**ATL3 Atlastin GTPase 3 in Oryctolagus cuniculus**

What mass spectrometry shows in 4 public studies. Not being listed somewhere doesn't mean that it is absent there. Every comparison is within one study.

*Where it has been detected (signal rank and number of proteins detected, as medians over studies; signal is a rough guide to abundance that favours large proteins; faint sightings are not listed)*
* liver — rank 500 of 800 (2 studies, 480 to 510)
* liver (Oryctolagus cuniculus with Rabbit haemorrhagic disease virus) — rank 800 of 1200 (1 study)
* heart left ventricle — rank 1800 of 4300 (1 study)